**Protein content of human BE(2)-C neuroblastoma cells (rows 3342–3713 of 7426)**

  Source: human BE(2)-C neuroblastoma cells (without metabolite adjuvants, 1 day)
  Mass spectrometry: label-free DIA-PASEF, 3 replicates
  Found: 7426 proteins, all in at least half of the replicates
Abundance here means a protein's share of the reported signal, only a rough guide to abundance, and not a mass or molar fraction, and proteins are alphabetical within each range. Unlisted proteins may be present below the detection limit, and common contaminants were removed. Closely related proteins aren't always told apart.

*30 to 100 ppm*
{"symbol": "ABCA3", "protein": "Phospholipid-transporting ATPase ABCA3"}
{"symbol": "ABCD2", "protein": "ATP-binding cassette sub-family D member 2"}
{"symbol": "ABHD11", "protein": "sn-1-specific diacylglycerol lipase ABHD11"}
{"symbol": "ABI1", "protein": "Abl interactor 1"}
{"symbol": "ACAA1", "protein": "3-ketoacyl-CoA thiolase, peroxisomal"}
{"symbol": "ACAD11", "protein": "Acyl-CoA dehydrogenase family member 11"}
{"symbol": "ACAP2", "protein": "Arf-GAP with coiled-coil, ANK repeat and PH domain-containing protein 2"}
{"symbol": "ACBD6", "protein": "Acyl-CoA-binding domain-containing protein 6"}
{"symbol": "ADI1", "protein": "Acireductone dioxygenase"}
{"symbol": "AGAP3", "protein": "Arf-GAP with GTPase, ANK repeat and PH domain-containing protein 3"}
{"symbol": "AGO2", "protein": "Protein argonaute-2"}
{"symbol": "AIDA", "protein": "Axin interactor, dorsalization-associated protein"}
{"symbol": "AKT1S1", "protein": "Proline-rich AKT1 substrate 1"}
{"symbol": "ALG12", "protein": "Dol-P-Man:Man(7)GlcNAc(2)-PP-Dol alpha-1,6-mannosyltransferase"}
{"symbol": "ANAPC1", "protein": "Anaphase-promoting complex subunit 1"}
{"symbol": "AP3S2", "protein": "AP-3 complex subunit sigma-2"}
{"symbol": "APEH", "protein": "Acylamino-acid-releasing enzyme"}
{"symbol": "APOBEC3C", "protein": "DNA dC->dU-editing enzyme APOBEC-3C"}
{"symbol": "ARFGEF2", "protein": "Brefeldin A-inhibited guanine nucleotide-exchange protein 2"}
{"symbol": "ARFIP1", "protein": "Arfaptin-1"}
{"symbol": "ARHGAP1", "protein": "Rho GTPase-activating protein 1"}
{"symbol": "ARHGEF7", "protein": "Rho guanine nucleotide exchange factor 7"}
{"symbol": "ARID2", "protein": "AT-rich interactive domain-containing protein 2"}
{"symbol": "ARIH1", "protein": "E3 ubiquitin-protein ligase ARIH1"}
{"symbol": "ARL10", "protein": "ADP-ribosylation factor-like protein 10"}
{"symbol": "ASAP1", "protein": "Arf-GAP with SH3 domain, ANK repeat and PH domain-containing protein 1"}
{"symbol": "ASCC2", "protein": "Activating signal cointegrator 1 complex subunit 2"}
{"symbol": "ASCC3", "protein": "Activating signal cointegrator 1 complex subunit 3"}
{"symbol": "ATF7IP", "protein": "Activating transcription factor 7-interacting protein 1"}
{"symbol": "ATP6V0A2", "protein": "V-type proton ATPase 116 kDa subunit a 2"}
{"symbol": "ATPAF2", "protein": "ATP synthase mitochondrial F1 complex assembly factor 2"}
{"symbol": "AURKB", "protein": "Aurora kinase B"}
{"symbol": "BAIAP2", "protein": "BAR/IMD domain-containing adapter protein 2"}
{"symbol": "BCAR1", "protein": "Breast cancer anti-estrogen resistance protein 1"}
{"symbol": "BICD1", "protein": "Protein bicaudal D homolog 1"}
{"symbol": "BNIP2", "protein": "BCL2/adenovirus E1B 19 kDa protein-interacting protein 2"}
{"symbol": "BUD13", "protein": "BUD13 homolog"}
{"symbol": "BUD23", "protein": "18S rRNA (guanine-N(7))-methyltransferase"}
{"symbol": "C19orf53", "protein": "Leydig cell tumor 10 kDa protein homolog"}
{"symbol": "C4B", "protein": "Complement C4-B"}
{"symbol": "C5orf24", "protein": "UPF0461 protein C5orf24"}
{"symbol": "CBL", "protein": "E3 ubiquitin-protein ligase CBL"}
{"symbol": "CCDC127", "protein": "Coiled-coil domain-containing protein 127"}
{"symbol": "CCDC43", "protein": "Coiled-coil domain-containing protein 43"}
{"symbol": "CCNB1", "protein": "G2/mitotic-specific cyclin-B1"}
{"symbol": "CCS", "protein": "Copper chaperone for superoxide dismutase"}
{"symbol": "CDC123", "protein": "Translation initiation factor eIF2 assembly protein"}
{"symbol": "CDKN2A", "protein": "Cyclin-dependent kinase inhibitor 2A"}
{"symbol": "CETN2", "protein": "Centrin-2"}
{"symbol": "CHD9", "protein": "Chromodomain-helicase-DNA-binding protein 9"}
{"symbol": "CIP2A", "protein": "Protein CIP2A"}
{"symbol": "CISD3", "protein": "CDGSH iron-sulfur domain-containing protein 3, mitochondrial"}
{"symbol": "CIT", "protein": "Citron Rho-interacting kinase"}
{"symbol": "CLP1", "protein": "Polyribonucleotide 5'-hydroxyl-kinase Clp1"}
{"symbol": "COPG2", "protein": "Coatomer subunit gamma-2"}
{"symbol": "CRTAP", "protein": "Cartilage-associated protein"}
{"symbol": "CTSL", "protein": "Procathepsin L"}
{"symbol": "CUTA", "protein": "Protein CutA"}
{"symbol": "CUTC", "protein": "Copper homeostasis protein cutC homolog"}
{"symbol": "CWF19L1", "protein": "CWF19-like protein 1"}
{"symbol": "CYTH1", "protein": "Cytohesin-1"}
{"symbol": "DCTD", "protein": "Deoxycytidylate deaminase"}
{"symbol": "DCTN3", "protein": "Dynactin subunit 3"}
{"symbol": "DDX41", "protein": "Probable ATP-dependent RNA helicase DDX41"}
{"symbol": "DERPC", "protein": "Decreased expression in renal and prostate cancer protein"}
{"symbol": "DHX16", "protein": "Pre-mRNA-splicing factor ATP-dependent RNA helicase DHX16"}
{"symbol": "DHX57", "protein": "Putative ATP-dependent RNA helicase DHX57"}
{"symbol": "DNAJC1", "protein": "DnaJ homolog subfamily C member 1"}
{"symbol": "DNAJC10", "protein": "DnaJ homolog subfamily C member 10"}
{"symbol": "DNAJC14", "protein": "DnaJ homolog subfamily C member 14"}
{"symbol": "DNAJC5", "protein": "DnaJ homolog subfamily C member 5"}
{"symbol": "DPF2", "protein": "Zinc finger protein ubi-d4"}
{"symbol": "DPP6", "protein": "A-type potassium channel modulatory protein DPP6"}
{"symbol": "DPY19L1", "protein": "Protein C-mannosyl-transferase DPY19L1"}
{"symbol": "DPY19L3", "protein": "Protein C-mannosyl-transferase DPY19L3"}
{"symbol": "DUSP3", "protein": "Dual specificity protein phosphatase 3"}
{"symbol": "EIF1", "protein": "Eukaryotic translation initiation factor 1"}
{"symbol": "EIF2D", "protein": "Eukaryotic translation initiation factor 2D"}
{"symbol": "EPN1", "protein": "Epsin-1"}
{"symbol": "EXD2", "protein": "Exonuclease 3'-5' domain-containing protein 2"}
{"symbol": "EXTL2", "protein": "Exostosin-like 2"}
{"symbol": "FADS1", "protein": "Acyl-CoA (8-3)-desaturase"}
{"symbol": "FANCG", "protein": "Fanconi anemia group G protein"}
{"symbol": "FBXL18", "protein": "F-box/LRR-repeat protein 18"}
{"symbol": "FECH", "protein": "Ferrochelatase, mitochondrial"}
{"symbol": "FHL2", "protein": "Four and a half LIM domains protein 2"}
{"symbol": "FIBP", "protein": "Acidic fibroblast growth factor intracellular-binding protein"}
{"symbol": "FKBP15", "protein": "FK506-binding protein 15"}
{"symbol": "FLII", "protein": "Protein flightless-1 homolog"}
{"symbol": "FMR1", "protein": "Fragile X messenger ribonucleoprotein 1"}
{"symbol": "FNBP1", "protein": "Formin-binding protein 1"}
{"symbol": "FOXK2", "protein": "Forkhead box protein K2"}
{"symbol": "FYTTD1", "protein": "UAP56-interacting factor"}
{"symbol": "GABARAP", "protein": "Gamma-aminobutyric acid receptor-associated protein"}
{"symbol": "GATA3", "protein": "Trans-acting T-cell-specific transcription factor GATA-3"}
{"symbol": "GEMIN4", "protein": "Gem-associated protein 4"}
{"symbol": "GFPT1", "protein": "Glutamine--fructose-6-phosphate aminotransferase [isomerizing] 1"}
{"symbol": "GFRA2", "protein": "GDNF family receptor alpha-2"}
{"symbol": "GGA2", "protein": "ADP-ribosylation factor-binding protein GGA2"}
{"symbol": "GNE", "protein": "Bifunctional UDP-N-acetylglucosamine 2-epimerase/N-acetylmannosamine kinase"}
{"symbol": "GNL1", "protein": "Guanine nucleotide-binding protein-like 1"}
{"symbol": "GPD2", "protein": "Glycerol-3-phosphate dehydrogenase, mitochondrial"}
{"symbol": "GPSM1", "protein": "G-protein-signaling modulator 1"}
{"symbol": "GRAMD1A", "protein": "Protein Aster-A"}
{"symbol": "GRIPAP1", "protein": "GRIP1-associated protein 1"}
{"symbol": "GTF2E1", "protein": "General transcription factor IIE subunit 1"}
{"symbol": "GYS1", "protein": "Glycogen [starch] synthase, muscle"}
{"symbol": "HACD2", "protein": "Very-long-chain (3R)-3-hydroxyacyl-CoA dehydratase 2"}
{"symbol": "HAT1", "protein": "Histone acetyltransferase type B catalytic subunit"}
{"symbol": "HDAC3", "protein": "Histone deacetylase 3"}
{"symbol": "HDDC2", "protein": "5'-deoxynucleotidase HDDC2"}
{"symbol": "HMGCL", "protein": "Hydroxymethylglutaryl-CoA lyase, mitochondrial"}
{"symbol": "HS2ST1", "protein": "Heparan sulfate 2-O-sulfotransferase 1"}
{"symbol": "IBA57", "protein": "Iron-sulfur cluster assembly factor IBA57, mitochondrial"}
{"symbol": "INCENP", "protein": "Inner centromere protein"}
{"symbol": "INF2", "protein": "Inverted formin-2"}
{"symbol": "INTS1", "protein": "Integrator complex subunit 1"}
{"symbol": "INTS9", "protein": "Integrator complex subunit 9"}
{"symbol": "ISL1", "protein": "Insulin gene enhancer protein ISL-1"}
{"symbol": "ITM2C", "protein": "Integral membrane protein 2C"}
{"symbol": "IVNS1ABP", "protein": "Influenza virus NS1A-binding protein"}
{"symbol": "JMJD6", "protein": "Bifunctional arginine demethylase and lysyl-hydroxylase JMJD6"}
{"symbol": "KDM2A", "protein": "Lysine-specific demethylase 2A"}
{"symbol": "KDM3B", "protein": "Lysine-specific demethylase 3B"}
{"symbol": "KIF4A", "protein": "Chromosome-associated kinesin KIF4A"}
{"symbol": "KLHDC4", "protein": "Kelch domain-containing protein 4"}
{"symbol": "KLHL13", "protein": "Kelch-like protein 13"}
{"symbol": "LANCL2", "protein": "LanC-like protein 2"}
{"symbol": "LEMD3", "protein": "Inner nuclear membrane protein Man1"}
{"symbol": "LETMD1", "protein": "LETM1 domain-containing protein 1"}
{"symbol": "LRWD1", "protein": "Leucine-rich repeat and WD repeat-containing protein 1"}
{"symbol": "LTN1", "protein": "E3 ubiquitin-protein ligase listerin"}
{"symbol": "MAGED1", "protein": "Melanoma-associated antigen D1"}
{"symbol": "MAP1S", "protein": "Microtubule-associated protein 1S"}
{"symbol": "MAP4K5", "protein": "Mitogen-activated protein kinase kinase kinase kinase 5"}
{"symbol": "MARK3", "protein": "MAP/microtubule affinity-regulating kinase 3"}
{"symbol": "MAU2", "protein": "MAU2 chromatid cohesion factor homolog"}
{"symbol": "MCEE", "protein": "Methylmalonyl-CoA epimerase, mitochondrial"}
{"symbol": "MED1", "protein": "Mediator of RNA polymerase II transcription subunit 1"}
{"symbol": "MEPCE", "protein": "7SK snRNA methylphosphate capping enzyme"}
{"symbol": "MLLT11", "protein": "Protein AF1q"}
{"symbol": "MON2", "protein": "Protein MON2 homolog"}
{"symbol": "MPG", "protein": "DNA-3-methyladenine glycosylase"}
{"symbol": "MPHOSPH8", "protein": "M-phase phosphoprotein 8"}
{"symbol": "MPRIP", "protein": "Myosin phosphatase Rho-interacting protein"}
{"symbol": "MRGBP", "protein": "MRG/MORF4L-binding protein"}
{"symbol": "MRI1", "protein": "Methylthioribose-1-phosphate isomerase"}
{"symbol": "MRM1", "protein": "rRNA methyltransferase 1, mitochondrial"}
{"symbol": "MRPL32", "protein": "Large ribosomal subunit protein bL32m"}
{"symbol": "MT-ATP8", "protein": "ATP synthase F(0) complex subunit 8"}
{"symbol": "MTMR2", "protein": "Phosphatidylinositol-3,5-bisphosphate 3-phosphatase MTMR2"}
{"symbol": "MTO1", "protein": "5-taurinomethyluridine-[tRNA] synthase subunit MTO1, mitochondrial"}
{"symbol": "MTOR", "protein": "Serine/threonine-protein kinase mTOR"}
{"symbol": "MYO19", "protein": "Unconventional myosin-XIX"}
{"symbol": "NAA35", "protein": "N-alpha-acetyltransferase 35, NatC auxiliary subunit"}
{"symbol": "NBAS", "protein": "NBAS subunit of NRZ tethering complex"}
{"symbol": "NBEA", "protein": "Neurobeachin"}
{"symbol": "NCALD", "protein": "Neurocalcin-delta"}
{"symbol": "NCAPG2", "protein": "Condensin-2 complex subunit G2"}
{"symbol": "NCK1", "protein": "SH2/SH3 adapter protein NCK1"}
{"symbol": "NDRG4", "protein": "Protein NDRG4"}
{"symbol": "NFXL1", "protein": "NF-X1-type zinc finger protein NFXL1"}
{"symbol": "NHEJ1", "protein": "Non-homologous end-joining factor 1"}
{"symbol": "NOL12", "protein": "Nucleolar protein 12"}
{"symbol": "NOSIP", "protein": "Nitric oxide synthase-interacting protein"}
{"symbol": "NSMCE4A", "protein": "Non-structural maintenance of chromosomes element 4 homolog A"}
{"symbol": "NSUN4", "protein": "5-cytosine rRNA methyltransferase NSUN4"}
{"symbol": "NUDT16L1", "protein": "Tudor-interacting repair regulator protein"}
{"symbol": "NUDT2", "protein": "Bis(5'-nucleosyl)-tetraphosphatase [asymmetrical]"}
{"symbol": "NXT2", "protein": "NTF2-related export protein 2"}
{"symbol": "ORC2", "protein": "Origin recognition complex subunit 2"}
{"symbol": "OSBPL1A", "protein": "Oxysterol-binding protein-related protein 1"}
{"symbol": "P3H1", "protein": "Prolyl 3-hydroxylase 1"}
{"symbol": "PACS1", "protein": "Phosphofurin acidic cluster sorting protein 1"}
{"symbol": "PARN", "protein": "Poly(A)-specific ribonuclease PARN"}
{"symbol": "PATZ1", "protein": "POZ-, AT hook-, and zinc finger-containing protein 1"}
{"symbol": "PDE6D", "protein": "Retinal rod rhodopsin-sensitive cGMP 3',5'-cyclic phosphodiesterase subunit delta"}
{"symbol": "PDP1", "protein": "[Pyruvate dehydrogenase [acetyl-transferring]]-phosphatase 1, mitochondrial"}
{"symbol": "PFDN5", "protein": "Prefoldin subunit 5"}
{"symbol": "PHF8", "protein": "Histone lysine demethylase PHF8"}
{"symbol": "PIH1D1", "protein": "PIH1 domain-containing protein 1"}
{"symbol": "PIK3C2A", "protein": "Phosphatidylinositol 4-phosphate 3-kinase C2 domain-containing subunit alpha"}
{"symbol": "PIP4K2A", "protein": "Phosphatidylinositol 5-phosphate 4-kinase type-2 alpha"}
{"symbol": "PIP5K1A", "protein": "Phosphatidylinositol 4-phosphate 5-kinase type-1 alpha"}
{"symbol": "PLCB1", "protein": "1-phosphatidylinositol 4,5-bisphosphate phosphodiesterase beta-1"}
{"symbol": "PLEKHA6", "protein": "Pleckstrin homology domain-containing family A member 6"}
{"symbol": "PLXNA1", "protein": "Plexin-A1"}
{"symbol": "POLD2", "protein": "DNA polymerase delta subunit 2"}
{"symbol": "POLR3C", "protein": "DNA-directed RNA polymerase III subunit RPC3"}
{"symbol": "PPIL4", "protein": "Peptidyl-prolyl cis-trans isomerase-like 4"}
{"symbol": "PPM1A", "protein": "Protein phosphatase 1A"}
{"symbol": "PPP1R9B", "protein": "Neurabin-2"}
{"symbol": "PPP6R1", "protein": "Serine/threonine-protein phosphatase 6 regulatory subunit 1"}
{"symbol": "PRIM1", "protein": "DNA primase small subunit"}
{"symbol": "PRKAG1", "protein": "5'-AMP-activated protein kinase subunit gamma-1"}
{"symbol": "PRPF38A", "protein": "Pre-mRNA-splicing factor 38A"}
{"symbol": "PRRC2B", "protein": "Protein PRRC2B"}
{"symbol": "PSMG3", "protein": "Proteasome assembly chaperone 3"}
{"symbol": "PTAR1", "protein": "Protein prenyltransferase alpha subunit repeat-containing protein 1"}
{"symbol": "PTK2", "protein": "Focal adhesion kinase 1"}
{"symbol": "QRSL1", "protein": "Glutamyl-tRNA(Gln) amidotransferase subunit A, mitochondrial"}
{"symbol": "RABGAP1", "protein": "Rab GTPase-activating protein 1"}
{"symbol": "RABGGTA", "protein": "Geranylgeranyl transferase type-2 subunit alpha"}
{"symbol": "RBM5", "protein": "RNA-binding protein 5"}
{"symbol": "RBM6", "protein": "RNA-binding protein 6"}
{"symbol": "RBM7", "protein": "RNA-binding protein 7"}
{"symbol": "RBMS2", "protein": "RNA-binding motif, single-stranded-interacting protein 2"}
{"symbol": "RBPJ", "protein": "Recombining binding protein suppressor of hairless"}
{"symbol": "RCOR3", "protein": "REST corepressor 3"}
{"symbol": "RDH13", "protein": "Retinol dehydrogenase 13"}
{"symbol": "RET", "protein": "Proto-oncogene tyrosine-protein kinase receptor Ret"}
{"symbol": "REXO4", "protein": "RNA exonuclease 4"}
{"symbol": "RHBDD2", "protein": "Rhomboid domain-containing protein 2"}
{"symbol": "RNASEH2A", "protein": "Ribonuclease H2 subunit A"}
{"symbol": "ROCK2", "protein": "Rho-associated protein kinase 2"}
{"symbol": "RPTOR", "protein": "Regulatory-associated protein of mTOR"}
{"symbol": "RPUSD4", "protein": "Pseudouridylate synthase RPUSD4, mitochondrial"}
{"symbol": "RRBP1", "protein": "Ribosome-binding protein 1"}
{"symbol": "RTN4IP1", "protein": "NAD(P)H oxidoreductase RTN4IP1, mitochondrial"}
{"symbol": "RWDD1", "protein": "RWD domain-containing protein 1"}
{"symbol": "SBNO1", "protein": "Protein strawberry notch homolog 1"}
{"symbol": "SCAF11", "protein": "Protein SCAF11"}
{"symbol": "SEC24A", "protein": "Protein transport protein Sec24A"}
{"symbol": "SENP1", "protein": "Sentrin-specific protease 1"}
{"symbol": "SEPTIN5", "protein": "Septin-5"}
{"symbol": "SGSH", "protein": "N-sulphoglucosamine sulphohydrolase"}
{"symbol": "SHD", "protein": "SH2 domain-containing adapter protein D"}
{"symbol": "SLC12A2", "protein": "Solute carrier family 12 member 2"}
{"symbol": "SLC25A17", "protein": "Peroxisomal membrane protein PMP34"}
{"symbol": "SLC35B1", "protein": "Solute carrier family 35 member B1"}
{"symbol": "SLC37A4", "protein": "Glucose-6-phosphate exchanger SLC37A4"}
{"symbol": "SLC39A7", "protein": "Zinc transporter SLC39A7"}
{"symbol": "SLC4A1AP", "protein": "Kanadaptin"}
{"symbol": "SLC4A2", "protein": "Anion exchange protein 2"}
{"symbol": "SLC7A6", "protein": "Y+L amino acid transporter 2"}
{"symbol": "SLX9", "protein": "Ribosome biogenesis protein SLX9 homolog"}
{"symbol": "SMCHD1", "protein": "Structural maintenance of chromosomes flexible hinge domain-containing protein 1"}
{"symbol": "SNRNP27", "protein": "U4/U6.U5 small nuclear ribonucleoprotein 27 kDa protein"}
{"symbol": "SNX17", "protein": "Sorting nexin-17"}
{"symbol": "SORBS2", "protein": "Sorbin and SH3 domain-containing protein 2"}
{"symbol": "SPAG7", "protein": "Sperm-associated antigen 7"}
{"symbol": "SPIN1", "protein": "Spindlin-1"}
{"symbol": "SPPL2A", "protein": "Signal peptide peptidase-like 2A"}
{"symbol": "SPPL2B", "protein": "Signal peptide peptidase-like 2B"}
{"symbol": "SPRYD7", "protein": "SPRY domain-containing protein 7"}
{"symbol": "STAM", "protein": "Signal transducing adapter molecule 1"}
{"symbol": "STIM1", "protein": "Stromal interaction molecule 1"}
{"symbol": "STK25", "protein": "Serine/threonine-protein kinase 25"}
{"symbol": "STRIP1", "protein": "Striatin-interacting protein 1"}
{"symbol": "STXBP5", "protein": "Syntaxin-binding protein 5"}
{"symbol": "SUGP1", "protein": "SURP and G-patch domain-containing protein 1"}
{"symbol": "SYNGR2", "protein": "Synaptogyrin-2"}
{"symbol": "TAMM41", "protein": "Phosphatidate cytidylyltransferase, mitochondrial"}
{"symbol": "TBP", "protein": "TATA-box-binding protein"}
{"symbol": "TBX3", "protein": "T-box transcription factor TBX3"}
{"symbol": "TENM4", "protein": "Teneurin-4"}
{"symbol": "TENT4B", "protein": "Terminal nucleotidyltransferase 4B"}
{"symbol": "TFCP2", "protein": "Alpha-globin transcription factor CP2"}
{"symbol": "TFIP11", "protein": "Tuftelin-interacting protein 11"}
{"symbol": "TMA16", "protein": "Translation machinery-associated protein 16"}
{"symbol": "TMEM11", "protein": "Transmembrane protein 11, mitochondrial"}
{"symbol": "TNKS1BP1", "protein": "182 kDa tankyrase-1-binding protein"}
{"symbol": "TRAPPC1", "protein": "Trafficking protein particle complex subunit 1"}
{"symbol": "TRRAP", "protein": "Transformation/transcription domain-associated protein"}
{"symbol": "TUBGCP2", "protein": "Gamma-tubulin complex component 2"}
{"symbol": "TXNDC15", "protein": "Thioredoxin domain-containing protein 15"}
{"symbol": "TXNDC16", "protein": "Thioredoxin domain-containing protein 16"}
{"symbol": "UBAC2", "protein": "Ubiquitin-associated domain-containing protein 2"}
{"symbol": "UBE3C", "protein": "Ubiquitin-protein ligase E3C"}
{"symbol": "UBR4", "protein": "E3 ubiquitin-protein ligase UBR4"}
{"symbol": "USP13", "protein": "Ubiquitin carboxyl-terminal hydrolase 13"}
{"symbol": "VAMP2", "protein": "Vesicle-associated membrane protein 2"}
{"symbol": "VCPIP1", "protein": "Deubiquitinating protein VCPIP1"}
{"symbol": "VIRMA", "protein": "Protein virilizer homolog"}
{"symbol": "VPS52", "protein": "Vacuolar protein sorting-associated protein 52 homolog"}
{"symbol": "VTI1B", "protein": "Vesicle transport through interaction with t-SNAREs homolog 1B"}
{"symbol": "WAPL", "protein": "Wings apart-like protein homolog"}
{"symbol": "WASL", "protein": "Actin nucleation-promoting factor WASL"}
{"symbol": "WDHD1", "protein": "WD repeat and HMG-box DNA-binding protein 1"}
{"symbol": "WDR11", "protein": "WD repeat-containing protein 11"}
{"symbol": "WDR26", "protein": "WD repeat-containing protein 26"}
{"symbol": "WDR76", "protein": "WD repeat-containing protein 76"}
{"symbol": "XPO6", "protein": "Exportin-6"}
{"symbol": "YIPF3", "protein": "Protein YIPF3"}
{"symbol": "ZC2HC1A", "protein": "Zinc finger C2HC domain-containing protein 1A"}
{"symbol": "ZC3H13", "protein": "Zinc finger CCCH domain-containing protein 13"}
{"symbol": "ZC3H7B", "protein": "Zinc finger CCCH domain-containing protein 7B"}
{"symbol": "ZCCHC8", "protein": "Zinc finger CCHC domain-containing protein 8"}
{"symbol": "ZNF146", "protein": "Zinc finger protein OZF"}
{"symbol": "ZNF346", "protein": "Zinc finger protein 346"}
{"symbol": "ZNF629", "protein": "Zinc finger protein 629"}

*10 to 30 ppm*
{"gene": "ADAM22", "protein": "Disintegrin and metalloproteinase domain-containing protein 22"}
{"gene": "AGO3", "protein": "Protein argonaute-3"}
{"gene": "ALDH3A2", "protein": "Aldehyde dehydrogenase family 3 member A2"}
{"gene": "ALG10B", "protein": "Dol-P-Glc:Glc(2)Man(9)GlcNAc(2)-PP-Dol alpha-1,2-glucosyltransferase"}
{"gene": "ALG9", "protein": "Alpha-1,2-mannosyltransferase ALG9"}
{"gene": "ARFGAP2", "protein": "ADP-ribosylation factor GTPase-activating protein 2"}
{"gene": "ARSA", "protein": "Arylsulfatase A"}
{"gene": "ATAD2B", "protein": "ATPase family AAA domain-containing protein 2B"}
{"gene": "ATG5", "protein": "Autophagy protein 5"}
{"gene": "ATRX", "protein": "Transcriptional regulator ATRX"}
{"gene": "BAG2", "protein": "BAG family molecular chaperone regulator 2"}
{"gene": "BICD2", "protein": "Protein bicaudal D homolog 2"}
{"gene": "BPNT2", "protein": "Golgi-resident adenosine 3',5'-bisphosphate 3'-phosphatase"}
{"gene": "BRAF", "protein": "Serine/threonine-protein kinase B-raf"}
{"gene": "BRCC3", "protein": "Lys-63-specific deubiquitinase BRCC36"}
{"gene": "C9orf78", "protein": "Splicing factor C9orf78"}
{"gene": "COG4", "protein": "Conserved oligomeric Golgi complex subunit 4"}
{"gene": "COPS7A", "protein": "COP9 signalosome complex subunit 7a"}
{"gene": "CYP20A1", "protein": "Cytochrome P450 20A1"}
{"gene": "DACH1", "protein": "Dachshund homolog 1"}
{"gene": "DIS3L2", "protein": "DIS3-like exonuclease 2"}
{"gene": "DMAC2", "protein": "Distal membrane-arm assembly complex protein 2"}
{"gene": "DNAAF10", "protein": "Dynein axonemal assembly factor 10"}
{"gene": "DPP9", "protein": "Dipeptidyl peptidase 9"}
{"gene": "DUS2", "protein": "tRNA-dihydrouridine(20) synthase [NAD(P)+]-like"}
{"gene": "EIF2B2", "protein": "Translation initiation factor eIF2B subunit beta"}
{"gene": "ELP2", "protein": "Elongator complex protein 2"}
{"gene": "EPHX2", "protein": "Bifunctional epoxide hydrolase 2"}
{"gene": "ERI3", "protein": "ERI1 exoribonuclease 3"}
{"gene": "EZH2", "protein": "Histone-lysine N-methyltransferase EZH2"}
{"gene": "FOCAD", "protein": "Focadhesin"}
{"gene": "FXN", "protein": "Frataxin, mitochondrial"}
{"gene": "GGCX", "protein": "Vitamin K-dependent gamma-carboxylase"}
{"gene": "GIPC1", "protein": "PDZ domain-containing protein GIPC1"}
{"gene": "GOSR1", "protein": "Golgi SNAP receptor complex member 1"}
{"gene": "GOSR2", "protein": "Golgi SNAP receptor complex member 2"}
{"gene": "HSCB", "protein": "Iron-sulfur cluster co-chaperone protein HscB"}
{"gene": "ISCA2", "protein": "Iron-sulfur cluster assembly 2 homolog, mitochondrial"}
{"gene": "ISCU", "protein": "Iron-sulfur cluster assembly enzyme ISCU"}
{"gene": "KAT7", "protein": "Histone acetyltransferase KAT7"}
{"gene": "KATNB1", "protein": "Katanin p80 WD40 repeat-containing subunit B1"}
{"gene": "KNSTRN", "protein": "Small kinetochore-associated protein"}
{"gene": "LIG1", "protein": "DNA ligase 1"}
{"gene": "LPCAT3", "protein": "Lysophospholipid acyltransferase 5"}
{"gene": "MACF1", "protein": "Microtubule-actin cross-linking factor 1, isoforms 1/2/3/4/5"}
{"gene": "MED17", "protein": "Mediator of RNA polymerase II transcription subunit 17"}
{"gene": "MPI", "protein": "Mannose-6-phosphate isomerase"}
{"gene": "MTX3", "protein": "Metaxin-3"}
{"gene": "NCAPH", "protein": "Condensin complex subunit 2"}
{"gene": "NLRX1", "protein": "NLR family member X1"}
{"gene": "NUDT1", "protein": "Oxidized purine nucleoside triphosphate hydrolase"}
{"gene": "ORC4", "protein": "Origin recognition complex subunit 4"}
{"gene": "P3H3", "protein": "Prolyl 3-hydroxylase 3"}
{"gene": "PARL", "protein": "Presenilin-associated rhomboid-like protein, mitochondrial"}
{"gene": "PCYT2", "protein": "Ethanolamine-phosphate cytidylyltransferase"}
{"gene": "PEX3", "protein": "Peroxisomal biogenesis factor 3"}
{"gene": "PEX5", "protein": "Peroxisomal targeting signal 1 receptor"}
{"gene": "POLG", "protein": "DNA polymerase subunit gamma-1"}
{"gene": "PPM1L", "protein": "Protein phosphatase 1L"}
{"gene": "PTP4A2", "protein": "Protein tyrosine phosphatase type IVA 2"}
{"gene": "PTS", "protein": "6-pyruvoyl tetrahydrobiopterin synthase"}
{"gene": "PYCR3", "protein": "Pyrroline-5-carboxylate reductase 3"}
{"gene": "RAB24", "protein": "Ras-related protein Rab-24"}
{"gene": "RAD1", "protein": "Cell cycle checkpoint protein RAD1"}
{"gene": "RSBN1L", "protein": "Lysine-specific demethylase RSBN1L"}
{"gene": "SCAMP2", "protein": "Secretory carrier-associated membrane protein 2"}
{"gene": "SETD7", "protein": "Histone-lysine N-methyltransferase SETD7"}
{"gene": "SIRT5", "protein": "NAD-dependent protein deacylase sirtuin-5, mitochondrial"}
{"gene": "SPAG5", "protein": "Sperm-associated antigen 5"}
{"gene": "STAG1", "protein": "Cohesin subunit SA-1"}
{"gene": "SYN1", "protein": "Synapsin-1"}
{"gene": "SYNPO", "protein": "Synaptopodin"}
{"gene": "SYPL1", "protein": "Synaptophysin-like protein 1"}
{"gene": "TCF12", "protein": "Transcription factor 12"}
{"gene": "THADA", "protein": "tRNA (32-2'-O)-methyltransferase regulator THADA"}
{"gene": "TRMT1L", "protein": "tRNA (guanine(27)-N(2))-dimethyltransferase"}
{"gene": "TTC13", "protein": "Tetratricopeptide repeat protein 13"}
{"gene": "UBE2Q2", "protein": "Ubiquitin-conjugating enzyme E2 Q2"}
{"gene": "UQCRH", "protein": "Cytochrome b-c1 complex subunit 6, mitochondrial"}
{"gene": "UXT", "protein": "Protein UXT"}
{"gene": "ZBTB10", "protein": "Zinc finger and BTB domain-containing protein 10"}